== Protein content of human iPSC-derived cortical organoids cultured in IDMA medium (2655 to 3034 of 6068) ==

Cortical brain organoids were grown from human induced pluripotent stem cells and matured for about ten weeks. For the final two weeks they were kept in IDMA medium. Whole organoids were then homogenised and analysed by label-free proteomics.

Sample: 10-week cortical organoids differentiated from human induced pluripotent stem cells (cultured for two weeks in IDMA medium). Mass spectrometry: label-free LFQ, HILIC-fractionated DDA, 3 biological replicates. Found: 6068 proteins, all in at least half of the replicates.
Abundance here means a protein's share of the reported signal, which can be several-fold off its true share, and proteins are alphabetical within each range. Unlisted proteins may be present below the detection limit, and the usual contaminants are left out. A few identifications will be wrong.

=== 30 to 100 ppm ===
* AARS2 [Q5JTZ9]
* ABCA3 [Q99758]
* ABCB7 [O75027]
* ABCD3 [P28288]
* ABL1 [P00519]
* ACOT1/ACOT2 [Q86TX2]
* ACOX3 [O15254]
* ADISSP [Q9GZN8]
* AGO3 [Q9H9G7]
* AGPAT1 [Q99943]
* AHCTF1 [Q8WYP5]
* AHCYL2 [Q96HN2]
* AP3M2 [P53677]
* ARFGAP3 [Q9NP61]
* ARHGDIB [P52566]
* ARIH1 [Q9Y4X5]
* ARL10 [Q8N8L6]
* ARPP19 [P56211]
* ARRB2 [P32121]
* ASAP1 [Q9ULH1]
* ASTN1 [O14525]
* ATOX1 [O00244]
* ATP2C1 [P98194]
* B2M [P61769]
* BCAP31 [P51572]
* BMPR2 [Q13873]
* BPNT2 [Q9NX62]
* BRK1 [Q8WUW1]
* C11orf68 [Q9H3H3]
* C2CD5 [Q86YS7]
* CA2 [P00918]
* CACNB1 [Q02641]
* CBX8 [Q9HC52]
* CCDC12 [Q8WUD4]
* CCDC22 [O60826]
* CCNY [Q8ND76]
* CCZ1B/CCZ1 [P86790]
* CDH4 [P55283]
* CDK13 [Q14004]
* CDKN2AIP [Q9NXV6]
* CGGBP1 [Q9UFW8]
* CHMP2A [O43633]
* CHN2 [P52757]
* CISD2 [Q8N5K1]
* CLGN [O14967]
* CLIP3 [Q96DZ5]
* CLPTM1 [O96005]
* CMBL [Q96DG6]
* CMIP [Q8IY22]
* CMTR1 [Q8N1G2]
* CNOT10 [Q9H9A5]
* CNOT3 [O75175]
* CNPY3 [Q9BT09]
* CNR1 [P21554]
* COMMD2 [Q86X83]
* COMMD8 [Q9NX08]
* COPS7A [Q9UBW8]
* COQ7 [Q99807]
* CPNE1 [Q99829]
* CRBN [Q96SW2]
* CRTC1 [Q6UUV9]
* CSNK1E [P49674]
* CSTF1 [Q05048]
* CSTF3 [Q12996]
* CTCF [P49711]
* CTNNBL1 [Q8WYA6]
* CTTNBP2 [Q8WZ74]
* CYTH2 [Q99418]
* D2HGDH [Q8N465]
* DAPK1 [P53355]
* DARS2 [Q6PI48]
* DCP1A [Q9NPI6]
* DDI2 [Q5TDH0]
* DDRGK1 [Q96HY6]
* DDX18 [Q9NVP1]
* DHCR24 [Q15392]
* DHX38 [Q92620]
* DHX57 [Q6P158]
* DNAJC19 [Q96DA6]
* DNAJC7 [Q99615]
* DNMT1 [P26358]
* DNPEP [Q9ULA0]
* DUSP23 [Q9BVJ7]
* EARS2 [Q5JPH6]
* EBP [Q15125]
* EFHD2 [Q96C19]
* EFR3B [Q9Y2G0]
* EGLN1 [Q9GZT9]
* EIF3M [Q7L2H7]
* EIF4ENIF1 [Q9NRA8]
* ELP2 [Q6IA86]
* EMC7 [Q9NPA0]
* ENC1 [O14682]
* ENDOD1 [O94919]
* ENY2 [Q9NPA8]
* ERGIC3 [Q9Y282]
* ERI3 [O43414]
* ERLEC1 [Q96DZ1]
* EXD2 [Q9NVH0]
* EXOSC10 [Q01780]
* FAHD2A [Q96GK7]
* FAM120B [Q96EK7]
* FBXO2 [Q9UK22]
* FBXO41 [Q8TF61]
* FKBP2 [P26885]
* FKBP8 [Q14318]
* FLNC [Q14315]
* FUT8 [Q9BYC5]
* FYTTD1 [Q96QD9]
* GABBR1 [Q9UBS5]
* GABBR2 [O75899]
* GAR1 [Q9NY12]
* GCA [P28676]
* GFUS [Q13630]
* GGA3 [Q9NZ52]
* GHITM [Q9H3K2]
* GLRX [P35754]
* GNPAT [O15228]
* GPX1 [P07203]
* GRIA1 [P42261]
* GRWD1 [Q9BQ67]
* GSTK1 [Q9Y2Q3]
* GTF2F1 [P35269]
* GTF3C1 [Q12789]
* GTPBP4 [Q9BZE4]
* HABP4 [Q5JVS0]
* HAT1 [O14929]
* HDAC4 [P56524]
* HECTD3 [Q5T447]
* HERC1 [Q15751]
* HGH1 [Q9BTY7]
* HIVEP2 [P31629]
* HK2 [P52789]
* HM13 [Q8TCT9]
* HSD17B7 [P56937]
* HSPA14 [Q0VDF9]
* HTRA2 [O43464]
* IAH1 [Q2TAA2]
* IFIT5 [Q13325]
* IFT27 [Q9BW83]
* IGFBP2 [P18065]
* ILKAP [Q9H0C8]
* ISLR2 [Q6UXK2]
* ITM2C [Q9NQX7]
* JAKMIP1 [Q96N16]
* JPT2 [Q9H910]
* JUP [P14923]
* KATNB1 [Q9BVA0]
* KBTBD6 [Q86V97]
* KDM4A [O75164]
* KDM4B [O94953]
* KLC4 [Q9NSK0]
* KPNA3 [O00505]
* LPIN2 [Q92539]
* LRRC57 [Q8N9N7]
* LRRC7 [Q96NW7]
* LSM12 [Q3MHD2]
* LYAR [Q9NX58]
* M6PR [P20645]
* MAGED4 [Q96JG8]
* MAGI1 [Q96QZ7]
* MAGI2 [Q86UL8]
* MAN2A2 [P49641]
* MBOAT7 [Q96N66]
* MCF2L [O15068]
* MCM4 [P33991]
* MCU [Q8NE86]
* METAP1 [P53582]
* METTL15 [A6NJ78]
* MGRN1 [O60291]
* MICAL1 [Q8TDZ2]
* MICOS10 [Q5TGZ0]
* MINK1 [Q8N4C8]
* MLF2 [Q15773]
* MMAA [Q8IVH4]
* MOB1B/MOB1A [Q7L9L4]
* MOSPD2 [Q8NHP6]
* MPP3 [Q13368]
* MPPED2 [Q15777]
* MRPL11 [Q9Y3B7]
* MRPL38 [Q96DV4]
* MRPL50 [Q8N5N7]
* MRPS22 [P82650]
* MRPS23 [Q9Y3D9]
* MRPS26 [Q9BYN8]
* MRPS30 [Q9NP92]
* MRPS31 [Q92665]
* MRPS34 [P82930]
* MSI1 [O43347]
* MSMO1 [Q15800]
* MTAP [Q13126]
* MTR [Q99707]
* MYL6B [P14649]
* MYO1B [O43795]
* NAA50 [Q9GZZ1]
* NAV3 [Q8IVL0]
* NDP [Q00604]
* NDUFB5 [O43674]
* NDUFB7 [P17568]
* NDUFV3 [P56181]
* NELFB [Q8WX92]
* NEMF [O60524]
* NHERF1 [O14745]
* NHP2 [Q9NX24]
* NIBAN2 [Q96TA1]
* NLGN2 [Q8NFZ4]
* NLGN3 [Q9NZ94]
* NPC2 [P61916]
* NPNT [Q6UXI9]
* NSG2 [Q9Y328]
* NUCKS1 [Q9H1E3]
* NUDT16L1 [Q9BRJ7]
* NUP188 [Q5SRE5]
* NUP50 [Q9UKX7]
* NUP85 [Q9BW27]
* NXF1 [Q9UBU9]
* OLFM1 [Q99784]
* OPHN1 [O60890]
* OSBPL2 [Q9H1P3]
* OXSM [Q9NWU1]
* PALLD [Q8WX93]
* PANX1 [Q96RD7]
* PAPOLA [P51003]
* PATL1 [Q86TB9]
* PDCD4 [Q53EL6]
* PDE1C [Q14123]
* PDGFC [Q9NRA1]
* PELO [Q9BRX2]
* PES1 [O00541]
* PEX11B [O96011]
* PEX5L [Q8IYB4]
* PHLDB1 [Q86UU1]
* PI4K2A [Q9BTU6]
* PIGK [Q92643]
* PIGT [Q969N2]
* PIK3R1 [P27986]
* PIK3R4 [Q99570]
* PIP4K2C [Q8TBX8]
* PIR [O00625]
* PLCB3 [Q01970]
* PLGRKT [Q9HBL7]
* PLXNB1 [O43157]
* POLB [P06746]
* PPIH [O43447]
* PPP2R5B [Q15173]
* PPP4R3A [Q6IN85]
* PRAF2 [O60831]
* PRICKLE2 [Q7Z3G6]
* PRKAA1 [Q13131]
* PRKAA2 [P54646]
* PRKAB1 [Q9Y478]
* PRRC2B [Q5JSZ5]
* PRSS23 [O95084]
* PSD [A5PKW4]
* PTK7 [Q13308]
* PTPN9 [P43378]
* PTRHD1 [Q6GMV3]
* RAB3C [Q96E17]
* RABGAP1L [Q5R372]
* RABGEF1 [Q9UJ41]
* RAC3 [P60763]
* RAD50 [Q92878]
* RAMAC/RAMACL [Q9BTL3]
* RAPGEF4 [Q8WZA2]
* RBPJ [Q06330]
* RDH14 [Q9HBH5]
* REEP1 [Q9H902]
* RFC5 [P40937]
* RFX3 [P48380]
* RGS7 [P49802]
* RMDN3 [Q96TC7]
* RNF214 [Q8ND24]
* RNF25 [Q96BH1]
* RNF40 [O75150]
* ROGDI [Q9GZN7]
* RPAP3 [Q9H6T3]
* RPH3A [Q9Y2J0]
* RPL22 [P35268]
* RPS27L [Q71UM5]
* RPTOR [Q8N122]
* RRBP1 [Q9P2E9]
* RRP1B [Q14684]
* RSL1D1 [O76021]
* SACS [Q9NZJ4]
* SCAPER [Q9BY12]
* SCN2A [Q99250]
* SDR39U1 [Q9NRG7]
* SEC24B [O95487]
* SEC61A1 [P61619]
* SEC62 [Q99442]
* SEH1L [Q96EE3]
* SELENBP1 [Q13228]
* SEMA3A [Q14563]
* SENP3 [Q9H4L4]
* SETD7 [Q8WTS6]
* SEZ6L2 [Q6UXD5]
* SF3B4 [Q15427]
* SF3B6 [Q9Y3B4]
* SGSH [P51688]
* SIGMAR1 [Q99720]
* SLC7A5 [Q01650]
* SMAD4 [Q13485]
* SMC2 [O95347]
* SMOC1 [Q9H4F8]
* SMPD4 [Q9NXE4]
* SNAP29 [O95721]
* SNX7 [Q9UNH6]
* SNX9 [Q9Y5X1]
* SORBS2 [O94875]
* SPAST [Q9UBP0]
* SPCS2 [Q15005]
* SPOCK1 [Q08629]
* SPTBN4 [Q9H254]
* SQSTM1 [Q13501]
* SREK1 [Q8WXA9]
* SRPRB [Q9Y5M8]
* SSBP3 [Q9BWW4]
* ST8SIA2 [Q92186]
* STK24 [Q9Y6E0]
* STMN3 [Q9NZ72]
* STUM [Q69YW2]
* STXBP5 [Q5T5C0]
* SUOX [P51687]
* SUPV3L1 [Q8IYB8]
* SV2B [Q7L1I2]
* SYAP1 [Q96A49]
* SYNGR1 [O43759]
* SYT11 [Q9BT88]
* TACC2 [O95359]
* TBC1D15 [Q8TC07]
* TBCC [Q15814]
* TCEAL3 [Q969E4]
* TCEAL4 [Q96EI5]
* TFIP11 [Q9UBB9]
* THOC2 [Q8NI27]
* TIMM23/TIMM23B [O14925]
* TKFC [Q3LXA3]
* TLE3 [Q04726]
* TMEM205 [Q6UW68]
* TMEM245 [Q9H330]
* TMEM263 [Q8WUH6]
* TMOD3 [Q9NYL9]
* TOR1AIP1 [Q5JTV8]
* TRAPPC3 [O43617]
* TRIM33 [Q9UPN9]
* TSC1 [Q92574]
* TSNAX [Q99598]
* TSPO [P30536]
* TTC5 [Q8N0Z6]
* TTC9C [Q8N5M4]
* TUBA4A [P68366]
* TUSC3 [Q13454]
* TXN2 [Q99757]
* TXNDC9 [O14530]
* UAP1 [Q16222]
* UBE2A [P49459]
* UBE2E2/UBE2E3 [Q96LR5]
* UBE3C [Q15386]
* UBLCP1 [Q8WVY7]
* UBQLN4 [Q9NRR5]
* UBR1 [Q8IWV7]
* UBR3 [Q6ZT12]
* UPF2 [Q9HAU5]
* USP19 [O94966]
* USP48 [Q86UV5]
* VIPAS39 [Q9H9C1]
* VPS35L [Q7Z3J2]
* VPS37B [Q9H9H4]
* WASHC2C [Q9Y4E1]
* WASHC4 [Q2M389]
* WASL [O00401]
* WBP11 [Q9Y2W2]
* WDFY3 [Q8IZQ1]
* WDR12 [Q9GZL7]
* WDR33 [Q9C0J8]
* WNK1 [Q9H4A3]
* WNK3 [Q9BYP7]
* WRNIP1 [Q96S55]
* ZSCAN18 [Q8TBC5]
* ZZEF1 [O43149]